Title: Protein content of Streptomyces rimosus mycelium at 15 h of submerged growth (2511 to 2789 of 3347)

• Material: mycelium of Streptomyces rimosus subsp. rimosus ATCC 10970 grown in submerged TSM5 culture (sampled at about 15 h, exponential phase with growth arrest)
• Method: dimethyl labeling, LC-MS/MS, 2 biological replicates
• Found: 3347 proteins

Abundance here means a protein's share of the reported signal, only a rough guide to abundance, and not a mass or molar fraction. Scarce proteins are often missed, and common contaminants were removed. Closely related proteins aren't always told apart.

gene or accession	protein	amount (ppm)	detected in
CP048261.1_prot_QST83457.1_5469	hypothetical protein	4.2	2/2
CP048261.1_prot_QST81936.1_3707	NADH-quinone oxidoreductase subunit L	4.2	1/2
CP048261.1_prot_QST85921.1_2973	heme-degrading domain-containing protein	4.2	1/2
CP048261.1_prot_QST84671.1_6893	helix-turn-helix domain-containing protein	4.2	1/2
CP048261.1_prot_QST85840.1_2387	helix-turn-helix transcriptional regulator	4.2	1/2
CP048261.1_prot_QST82584.1_4463	deoxyribodipyrimidine photo-lyase	4.2	1/2
CP048261.1_prot_QST83531.1_5559	TetR/AcrR family transcriptional regulator	4.2	1/2
CP048261.1_prot_QST84978.1_7268	alpha/beta hydrolase	4.2	2/2
CP048261.1_prot_QST80775.1_2351	hypothetical protein	4.2	1/2
CP048261.1_prot_QST79941.1_1379	hypothetical protein	4.2	2/2
CP048261.1_prot_QST81233.1_2899	acyl-CoA thioesterase II	4.1	1/2
CP048262.1_prot_QST86748.1_267	transcription factor	4.1	1/2
CP048261.1_prot_QST81653.1_3386	hypothetical protein	4.1	1/2
CP048261.1_prot_QST81354.1_3039	DEAD/DEAH box helicase	4.1	1/2
CP048261.1_prot_QST83426.1_5433	FadR family transcriptional regulator	4.1	1/2
CP048261.1_prot_QST85934.1_3070	DUF4232 domain-containing protein	4.1	1/2
CP048261.1_prot_QST83796.1_5861	Lrp/AsnC family transcriptional regulator	4.1	1/2
CP048261.1_prot_QST81150.1_2796	hypothetical protein	4.1	1/2
CP048261.1_prot_QST83384.1_5384	helix-turn-helix transcriptional regulator	4.1	1/2
CP048261.1_prot_QST81424.1_3120	DUF58 domain-containing protein	4.1	1/2
CP048261.1_prot_QST80018.1_1466	GNAT family N-acetyltransferase	4.1	1/2
CP048261.1_prot_QST84739.1_6981	aldehyde dehydrogenase family protein	4.1	1/2
nuoN	NADH-quinone oxidoreductase subunit NuoN	4.1	2/2
CP048261.1_prot_QST81952.1_3726	ABC transporter ATP-binding protein	4.1	2/2
CP048261.1_prot_QST80033.1_1483	DUF1844 domain-containing protein	4.1	1/2
CP048261.1_prot_QST85362.1_7762	MarR family transcriptional regulator	4.1	1/2
CP048262.1_prot_QST86610.1_105	hypothetical protein	4.1	1/2
CP048261.1_prot_QST79411.1_757	HlyC/CorC family transporter	4	1/2
CP048261.1_prot_QST80192.1_1674	ABC transporter permease	4	2/2
CP048261.1_prot_QST81644.1_3375	TetR family transcriptional regulator	4	1/2
CP048261.1_prot_QST86530.1_8001	TIGR03564 family F420-dependent LLM class oxidoreductase	4	2/2
CP048261.1_prot_QST86177.1_5248	PIG-L family deacetylase	4	1/2
CP048261.1_prot_QST80463.1_1987	hypothetical protein	4	1/2
CP048261.1_prot_QST84955.1_7238	VOC family protein	4	2/2
CP048261.1_prot_QST78914.1_162	DUF4334 domain-containing protein	4	1/2
CP048261.1_prot_QST81201.1_2861	sugar phosphate isomerase/epimerase	4	1/2
CP048262.1_prot_QST86749.1_268	hypothetical protein	4	1/2
CP048261.1_prot_QST84323.1_6483	VOC family protein	4	1/2
CP048261.1_prot_QST85148.1_7508	MarR family transcriptional regulator	4	1/2
CP048261.1_prot_QST79604.1_988	ABC transporter ATP-binding protein	3.9	2/2
CP048261.1_prot_QST85290.1_7671	cytochrome P450	3.9	1/2
CP048261.1_prot_QST80344.1_1844	aminotransferase class V-fold PLP-dependent enzyme	3.9	1/2
CP048262.1_prot_QST86692.1_198	toxin Doc	3.9	1/2
CP048261.1_prot_QST84462.1_6638	class I SAM-dependent methyltransferase	3.9	1/2
CP048261.1_prot_QST80563.1_2098	sulfite oxidase-like oxidoreductase	3.9	1/2
CP048261.1_prot_QST80670.1_2229	glycoside hydrolase family 13 protein	3.9	2/2
thiO	glycine oxidase ThiO	3.8	1/2
CP048261.1_prot_QST83641.1_5682	ABC transporter substrate-binding protein	3.8	1/2
CP048261.1_prot_QST80940.1_2542	DUF3145 domain-containing protein	3.8	1/2
CP048261.1_prot_QST83833.1_5901	GNAT family N-acetyltransferase	3.8	1/2
CP048261.1_prot_QST79572.1_944	alpha/beta hydrolase	3.8	1/2
CP048261.1_prot_QST84090.1_6203	magnesium and cobalt transport protein CorA	3.8	1/2
CP048261.1_prot_QST85669.1_977	SDR family oxidoreductase	3.8	1/2
CP048261.1_prot_QST82989.1_4928	succinate-semialdehyde dehydrogenase (NADP(+))	3.8	1/2
CP048261.1_prot_QST82344.1_4181	PadR family transcriptional regulator	3.8	1/2
CP048261.1_prot_QST81227.1_2893	hypothetical protein	3.7	1/2
CP048261.1_prot_QST79802.1_1219	AAA family ATPase	3.7	1/2
CP048261.1_prot_QST85766.1_1769	NfeD family protein	3.7	2/2
CP048261.1_prot_QST79520.1_884	NAD(P)H-dependent oxidoreductase	3.7	2/2
mmuM	homocysteine S-methyltransferase	3.7	1/2
CP048261.1_prot_QST81769.1_3515	ABC transporter family substrate-binding protein	3.7	1/2
CP048261.1_prot_QST80383.1_1891	ABC transporter permease	3.6	1/2
CP048261.1_prot_QST86078.1_4366	GntR family transcriptional regulator	3.6	1/2
CP048261.1_prot_QST81399.1_3090	glycosyltransferase family 2 protein	3.6	1/2
CP048261.1_prot_QST80253.1_1742	hypothetical protein	3.6	1/2
CP048261.1_prot_QST84009.1_6109	amino acid adenylation domain-containing protein	3.6	1/2
CP048261.1_prot_QST82736.1_4636	sensor histidine kinase	3.6	1/2
CP048261.1_prot_QST83075.1_5025	PLP-dependent aminotransferase family protein	3.6	1/2
CP048261.1_prot_QST81876.1_3641	hypothetical protein	3.6	2/2
CP048261.1_prot_QST81119.1_2762	GNAT family N-acetyltransferase	3.6	1/2
CP048261.1_prot_QST83893.1_5967	ATP-dependent helicase	3.6	1/2
CP048261.1_prot_QST83322.1_5317	magnesium and cobalt transport protein CorA	3.6	1/2
CP048261.1_prot_QST85869.1_2606	hypothetical protein	3.6	2/2
CP048261.1_prot_QST85795.1_2001	hypothetical protein	3.6	1/2
CP048261.1_prot_QST82086.1_3884	YdcF family protein	3.6	1/2
CP048261.1_prot_QST83593.1_5627	C4-dicarboxylate transporter DctA	3.6	1/2
CP048261.1_prot_QST84629.1_6846	response regulator transcription factor	3.6	1/2
CP048261.1_prot_QST82358.1_4195	NADP-dependent oxidoreductase	3.6	1/2
CP048261.1_prot_QST81426.1_3122	RDD family protein	3.5	2/2
CP048261.1_prot_QST83419.1_5425	ketoacyl-ACP synthase III	3.5	1/2
CP048261.1_prot_QST79495.1_854	FAD-dependent monooxygenase	3.5	1/2
CP048261.1_prot_QST83748.1_5802	flavodoxin family protein	3.5	1/2
CP048261.1_prot_QST81337.1_3022	M6 family metalloprotease domain-containing protein	3.5	1/2
CP048261.1_prot_QST86035.1_3947	two-component sensor histidine kinase	3.5	1/2
CP048261.1_prot_QST82746.1_4649	BlaI/MecI/CopY family transcriptional regulator	3.5	2/2
CP048261.1_prot_QST80138.1_1602	MBL fold metallo-hydrolase	3.5	1/2
CP048261.1_prot_QST84879.1_7140	lactate utilization protein	3.5	1/2
CP048261.1_prot_QST81096.1_2734	CYTH and CHAD domain-containing protein	3.5	1/2
CP048261.1_prot_QST82655.1_4544	hypothetical protein	3.5	2/2
CP048261.1_prot_QST84725.1_6963	triphosphoribosyl-dephospho-CoA synthase MdcB	3.5	2/2
CP048261.1_prot_QST81616.1_3342	DJ-1/PfpI family protein	3.5	1/2
CP048261.1_prot_QST84548.1_6750	VOC family protein	3.4	1/2
CP048261.1_prot_QST83313.1_5306	O-methyltransferase	3.4	1/2
CP048261.1_prot_QST80612.1_2154	ABC transporter ATP-binding protein	3.4	1/2
CP048261.1_prot_QST84490.1_6676	SDR family oxidoreductase	3.4	2/2
CP048261.1_prot_QST81203.1_2864	2-dehydropantoate 2-reductase	3.4	1/2
CP048261.1_prot_QST82011.1_3795	hypothetical protein	3.4	1/2
CP048261.1_prot_QST81509.1_3217	STAS domain-containing protein	3.4	1/2
CP048261.1_prot_QST82732.1_4631	TetR/AcrR family transcriptional regulator	3.4	1/2
CP048261.1_prot_QST78940.1_195	DUF1360 domain-containing protein	3.4	2/2
CP048261.1_prot_QST84951.1_7232	helix-turn-helix transcriptional regulator	3.3	1/2
CP048261.1_prot_QST79598.1_982	GAF domain-containing protein	3.3	1/2
CP048261.1_prot_QST83897.1_5972	DUF3046 domain-containing protein	3.3	1/2
CP048261.1_prot_QST84999.1_7296	ParB N-terminal domain-containing protein	3.3	1/2
otr(B)	oxytetracycline resistance efflux MFS transporter OtrB	3.3	2/2
CP048261.1_prot_QST83353.1_5351	ATP-dependent DNA helicase UvrD2	3.3	1/2
CP048261.1_prot_QST78965.1_226	phytanoyl-CoA dioxygenase	3.3	1/2
CP048261.1_prot_QST82403.1_4251	SDR family oxidoreductase	3.3	1/2
CP048261.1_prot_QST82252.1_4077	GntR family transcriptional regulator	3.3	1/2
CP048261.1_prot_QST81661.1_3395	hypothetical protein	3.3	2/2
CP048261.1_prot_QST83727.1_5780	hypothetical protein	3.3	1/2
CP048261.1_prot_QST82570.1_4447	muramidase	3.3	2/2
CP048261.1_prot_QST85946.1_3193	MurR/RpiR family transcriptional regulator	3.3	1/2
CP048261.1_prot_QST80131.1_1593	aminoglycoside phosphotransferase family protein	3.3	1/2
CP048261.1_prot_QST84403.1_6572	gamma-glutamyltransferase family protein	3.2	1/2
CP048261.1_prot_QST83276.1_5263	ABC transporter permease	3.2	1/2
CP048261.1_prot_QST80839.1_2422	N-acetylmuramoyl-L-alanine amidase	3.2	1/2
CP048261.1_prot_QST80250.1_1739	PucR family transcriptional regulator	3.2	2/2
CP048261.1_prot_QST81305.1_2985	DUF445 domain-containing protein	3.2	1/2
CP048261.1_prot_QST79504.1_866	beta-lactamase family protein	3.2	1/2
CP048261.1_prot_QST82292.1_4126	winged helix-turn-helix transcriptional regulator	3.2	1/2
CP048262.1_prot_QST86735.1_252	hypothetical protein	3.2	1/2
CP048261.1_prot_QST84215.1_6357	glycosyltransferase	3.2	1/2
CP048261.1_prot_QST84834.1_7085	cyclic nucleotide-binding domain-containing protein	3.2	1/2
CP048261.1_prot_QST85938.1_3117	DUF4129 domain-containing protein	3.2	1/2
CP048261.1_prot_QST79537.1_904	undecaprenyl-diphosphate phosphatase	3.1	1/2
CP048261.1_prot_QST83791.1_5855	ABC transporter ATP-binding protein	3.1	1/2
CP048261.1_prot_QST82395.1_4242	hypothetical protein	3.1	1/2
CP048261.1_prot_QST79008.1_277	Gfo/Idh/MocA family oxidoreductase	3.1	1/2
CP048261.1_prot_QST84625.1_6841	MerR family transcriptional regulator	3.1	1/2
CP048261.1_prot_QST82580.1_4459	pentapeptide repeat-containing protein	3.1	1/2
CP048261.1_prot_QST79264.1_588	alpha/beta hydrolase	3.1	1/2
CP048261.1_prot_QST82288.1_4120	2Fe-2S iron-sulfur cluster binding domain-containing protein	3.1	1/2
CP048261.1_prot_QST83839.1_5908	YlxR family protein	3.1	1/2
CP048261.1_prot_QST83620.1_5660	DsbA family protein	3.1	1/2
murQ	N-acetylmuramic acid 6-phosphate etherase	3.1	1/2
CP048261.1_prot_QST82672.1_4561	TetR/AcrR family transcriptional regulator	3	1/2
CP048261.1_prot_QST83220.1_5200	helix-turn-helix domain-containing protein	3	1/2
CP048261.1_prot_QST81131.1_2776	S8 family serine peptidase	3	2/2
CP048261.1_prot_QST84345.1_6510	LysR family transcriptional regulator	3	1/2
CP048261.1_prot_QST82925.1_4849	TetR/AcrR family transcriptional regulator	3	1/2
CP048261.1_prot_QST81427.1_3123	hypothetical protein	3	1/2
CP048261.1_prot_QST82195.1_4015	GNAT family N-acetyltransferase	3	1/2
CP048261.1_prot_QST86251.1_5905	hypothetical protein	3	1/2
CP048261.1_prot_QST86077.1_4361	TetR/AcrR family transcriptional regulator	3	1/2
CP048261.1_prot_QST84213.1_6355	SIS domain-containing protein	3	1/2
CP048261.1_prot_QST84952.1_7233	MarR family transcriptional regulator	3	1/2
CP048261.1_prot_QST82685.1_4580	amidohydrolase	3	1/2
CP048261.1_prot_QST81118.1_2761	serine/threonine-protein phosphatase	3	1/2
CP048261.1_prot_QST83971.1_6058	MFS transporter	3	1/2
CP048261.1_prot_QST80042.1_1492	glutamine synthetase	3	2/2
CP048261.1_prot_QST84131.1_6250	enoyl-CoA hydratase	3	1/2
CP048261.1_prot_QST86067.1_4253	ABC transporter ATP-binding protein	3	1/2
glgX	glycogen debranching protein GlgX	3	1/2
CP048261.1_prot_QST79336.1_664	LacI family transcriptional regulator	3	1/2
CP048261.1_prot_QST79546.1_914	alkene reductase	3	1/2
CP048261.1_prot_QST84833.1_7084	helix-turn-helix domain-containing protein	3	1/2
CP048261.1_prot_QST80155.1_1621	MaoC family dehydratase	2.9	1/2
CP048261.1_prot_QST83929.1_6010	glyoxalase/bleomycin resistance/extradiol dioxygenase family protein	2.9	1/2
CP048261.1_prot_QST80945.1_2547	TetR/AcrR family transcriptional regulator	2.9	1/2
aph(3)	APH(3) family aminoglycoside O-phosphotransferase	2.9	1/2
CP048261.1_prot_QST80427.1_1943	helicase-associated domain-containing protein	2.9	1/2
oxyK	tetracycline nonaketamide D-ring cyclase/dehydratase OxyK	2.9	1/2
CP048261.1_prot_QST86031.1_3920	hypothetical protein	2.9	1/2
CP048261.1_prot_QST80874.1_2463	nitroreductase family deazaflavin-dependent oxidoreductase	2.9	2/2
CP048261.1_prot_QST78948.1_207	alpha/beta hydrolase	2.9	1/2
CP048261.1_prot_5594	response regulator transcription factor	2.9	1/2
CP048261.1_prot_QST81149.1_2795	hypothetical protein	2.9	1/2
CP048261.1_prot_QST79248.1_570	ANTAR domain-containing protein	2.9	1/2
CP048261.1_prot_QST83701.1_5751	hypothetical protein	2.9	1/2
CP048261.1_prot_QST83935.1_6016	histidine phosphatase family protein	2.9	1/2
CP048261.1_prot_QST79697.1_1091	5-oxoprolinase	2.9	1/2
CP048261.1_prot_QST83752.1_5806	hypothetical protein	2.9	1/2
CP048261.1_prot_QST81546.1_3259	MarR family transcriptional regulator	2.9	1/2
CP048261.1_prot_QST85252.1_7623	isochorismatase	2.9	2/2
CP048261.1_prot_QST79889.1_1319	primosomal protein N	2.8	1/2
CP048261.1_prot_2430	glycosyltransferase family 4 protein	2.8	1/2
CP048261.1_prot_QST86411.1_7134	hypothetical protein	2.8	1/2
CP048261.1_prot_QST84800.1_7042	SRPBCC family protein	2.8	2/2
CP048261.1_prot_QST84935.1_7212	D-2-hydroxyacid dehydrogenase family protein	2.8	1/2
ggt	gamma-glutamyltransferase	2.8	2/2
CP048261.1_prot_QST82579.1_4458	SURF1 family protein	2.8	1/2
CP048261.1_prot_QST80392.1_1901	hypothetical protein	2.8	2/2
CP048261.1_prot_QST84146.1_6271	helix-turn-helix domain-containing protein	2.8	1/2
CP048261.1_prot_QST79081.1_367	serine/threonine-protein phosphatase	2.8	1/2
CP048261.1_prot_QST82726.1_4625	ABC transporter permease subunit	2.8	1/2
ruvC	crossover junction endodeoxyribonuclease RuvC	2.8	1/2
CP048261.1_prot_QST78984.1_248	acyl-CoA/acyl-ACP dehydrogenase	2.8	1/2
CP048261.1_prot_QST85692.1_1198	aldehyde dehydrogenase family protein	2.8	1/2
CP048261.1_prot_QST82259.1_4086	hypothetical protein	2.8	1/2
CP048262.1_prot_QST86693.1_200	TetR/AcrR family transcriptional regulator	2.7	1/2
CP048261.1_prot_QST82060.1_3854	FAD-dependent oxidoreductase	2.7	1/2
CP048261.1_prot_QST80814.1_2392	nucleoside hydrolase	2.7	2/2
CP048261.1_prot_QST81548.1_3261	beta-galactosidase	2.7	1/2
CP048261.1_prot_QST84387.1_6555	helix-turn-helix domain-containing protein	2.7	1/2
CP048261.1_prot_QST83128.1_5089	Uma2 family endonuclease	2.7	1/2
egtC	ergothioneine biosynthesis protein EgtC	2.7	1/2
CP048261.1_prot_QST84093.1_6206	nucleotide pyrophosphohydrolase	2.7	1/2
CP048261.1_prot_QST85652.1_855	MarR family transcriptional regulator	2.7	1/2
CP048261.1_prot_QST86143.1_4957	NADP-dependent oxidoreductase	2.7	1/2
CP048261.1_prot_QST80585.1_2124	hypothetical protein	2.7	1/2
CP048261.1_prot_QST81713.1_3453	hypothetical protein	2.7	1/2
CP048261.1_prot_QST82968.1_4900	enoyl-CoA hydratase family protein	2.7	1/2
CP048261.1_prot_QST84616.1_6831	saccharopine dehydrogenase	2.7	2/2
CP048261.1_prot_QST79062.1_344	TetR/AcrR family transcriptional regulator	2.7	1/2
CP048261.1_prot_QST84399.1_6568	FAD-dependent oxidoreductase	2.7	1/2
CP048261.1_prot_QST82396.1_4243	TetR/AcrR family transcriptional regulator	2.7	1/2
CP048261.1_prot_QST84147.1_6273	iron-siderophore ABC transporter substrate-binding protein	2.7	1/2
CP048261.1_prot_QST79977.1_1418	TetR/AcrR family transcriptional regulator	2.7	1/2
CP048261.1_prot_QST83089.1_5043	S8 family serine peptidase	2.7	2/2
CP048261.1_prot_QST84577.1_6780	response regulator transcription factor	2.7	2/2
CP048261.1_prot_QST84506.1_6693	zinc-binding dehydrogenase	2.7	1/2
CP048261.1_prot_QST86330.1_6470	hypothetical protein	2.7	1/2
CP048261.1_prot_QST85171.1_7532	SDR family NAD(P)-dependent oxidoreductase	2.7	2/2
CP048261.1_prot_QST81855.1_3616	response regulator transcription factor	2.7	1/2
CP048261.1_prot_QST82415.1_4264	FadR family transcriptional regulator	2.6	1/2
CP048261.1_prot_QST85124.1_7474	GAF and ANTAR domain-containing protein	2.6	1/2
CP048261.1_prot_QST85740.1_1622	TetR/AcrR family transcriptional regulator	2.6	1/2
CP048261.1_prot_QST79678.1_1069	histidine kinase	2.6	1/2
CP048261.1_prot_QST86101.1_4578	winged helix DNA-binding domain-containing protein	2.6	2/2
CP048261.1_prot_QST85479.1_7905	SpoIIE family protein phosphatase	2.6	1/2
CP048261.1_prot_QST82981.1_4917	ABC transporter substrate-binding protein	2.6	1/2
CP048261.1_prot_QST86120.1_4781	Hsp20/alpha crystallin family protein	2.6	2/2
CP048261.1_prot_QST81024.1_2649	metal ABC transporter ATP-binding protein	2.6	1/2
nrdR	transcriptional repressor NrdR	2.6	1/2
CP048261.1_prot_QST79759.1_1161	DUF5133 domain-containing protein	2.6	1/2
CP048261.1_prot_QST79217.1_538	SRPBCC family protein	2.6	2/2
CP048261.1_prot_QST79423.1_769	hypothetical protein	2.6	2/2
CP048261.1_prot_QST82786.1_4695	hypothetical protein	2.5	1/2
CP048261.1_prot_QST83514.1_5541	undecaprenyl/decaprenyl-phosphate alpha-N-acetylglucosaminyl 1-phosphate transferase	2.5	1/2
CP048261.1_prot_QST83060.1_5007	ABC transporter permease subunit	2.5	1/2
CP048261.1_prot_QST85292.1_7673	AMP-binding protein	2.5	1/2
CP048261.1_prot_QST80348.1_1848	aldehyde dehydrogenase (NADP(+))	2.5	1/2
CP048261.1_prot_QST79412.1_758	HlyC/CorC family transporter	2.5	1/2
CP048261.1_prot_QST82076.1_3871	DUF2332 domain-containing protein	2.5	1/2
CP048261.1_prot_QST84203.1_6342	hypothetical protein	2.5	1/2
CP048261.1_prot_QST81845.1_3605	LysR family transcriptional regulator	2.5	1/2
CP048261.1_prot_QST84413.1_6582	DNA-3-methyladenine glycosylase 2 family protein	2.5	1/2
CP048261.1_prot_QST80460.1_1984	hypothetical protein	2.5	1/2
CP048261.1_prot_QST85495.1_7926	pyridoxamine 5-phosphate oxidase	2.5	1/2
CP048261.1_prot_QST79476.1_834	alpha-hydroxy-acid oxidizing protein	2.5	2/2
CP048261.1_prot_QST82441.1_4291	glycerophosphodiester phosphodiesterase	2.5	1/2
CP048261.1_prot_QST82598.1_4481	hypothetical protein	2.5	1/2
CP048261.1_prot_QST84584.1_6788	isocitrate lyase/phosphoenolpyruvate mutase family protein	2.5	1/2
CP048261.1_prot_QST80946.1_2548	pyroglutamyl peptidase	2.5	1/2
CP048261.1_prot_QST79823.1_1247	LacI family transcriptional regulator	2.5	1/2
CP048261.1_prot_QST83585.1_5617	ABC transporter ATP-binding protein	2.5	1/2
CP048261.1_prot_QST84010.1_6110	non-ribosomal peptide synthetase	2.5	1/2
CP048261.1_prot_QST82888.1_4809	zinc-binding dehydrogenase	2.4	1/2
CP048261.1_prot_QST78989.1_254	alpha/beta hydrolase	2.4	1/2
CP048261.1_prot_3715	hypothetical protein	2.4	1/2
CP048261.1_prot_QST84807.1_7049	FAD-dependent oxidoreductase	2.4	1/2
CP048261.1_prot_QST82629.1_4517	MarP family serine protease	2.4	2/2
CP048261.1_prot_QST82516.1_4380	LysR family transcriptional regulator	2.4	1/2
CP048261.1_prot_QST81223.1_2889	nitroreductase family deazaflavin-dependent oxidoreductase	2.4	1/2
CP048261.1_prot_QST84636.1_6853	FAD-dependent oxidoreductase	2.4	1/2
CP048261.1_prot_QST78982.1_246	aspartate aminotransferase family protein	2.4	2/2
CP048261.1_prot_QST80929.1_2527	DUF4429 domain-containing protein	2.4	1/2
CP048261.1_prot_QST80916.1_2511	HAD family hydrolase	2.4	1/2
scpB	SMC-Scp complex subunit ScpB	2.4	1/2
CP048261.1_prot_QST85722.1_1442	TetR family transcriptional regulator	2.4	1/2
CP048261.1_prot_QST79569.1_941	endonuclease/exonuclease/phosphatase family protein	2.4	2/2
fes	enterochelin esterase	2.4	1/2
CP048261.1_prot_QST83164.1_5130	acyl-CoA carboxylase subunit epsilon	2.4	1/2
CP048261.1_prot_QST85370.1_7771	TetR/AcrR family transcriptional regulator	2.3	1/2
CP048261.1_prot_QST84380.1_6548	MarR family transcriptional regulator	2.3	1/2
CP048261.1_prot_QST80221.1_1705	YafY family transcriptional regulator	2.3	1/2
CP048261.1_prot_QST79437.1_785	SMC family ATPase	2.3	1/2
CP048261.1_prot_QST80369.1_1877	TetR family transcriptional regulator	2.3	1/2
CP048261.1_prot_QST80415.1_1926	TetR family transcriptional regulator	2.3	2/2
CP048261.1_prot_QST81940.1_3711	NADH-quinone oxidoreductase subunit H	2.3	1/2
CP048262.1_prot_QST86538.1_7	hypothetical protein	2.3	1/2
CP048261.1_prot_QST84311.1_6469	TIM barrel protein	2.3	1/2
nhaA	Na+/H+ antiporter NhaA	2.3	1/2
CP048261.1_prot_QST84133.1_6254	CoA-acylating methylmalonate-semialdehyde dehydrogenase	2.3	1/2
CP048261.1_prot_QST82217.1_4038	cation transporter	2.3	1/2
CP048261.1_prot_QST82215.1_4036	bifunctional cobalt-precorrin-7 (C(5))-methyltransferase/cobalt-precorrin-6B (C(15))-methyltransferase	2.3	1/2
CP048261.1_prot_QST79667.1_1058	methyltransferase	2.3	1/2
CP048261.1_prot_QST80607.1_2148	response regulator transcription factor	2.3	1/2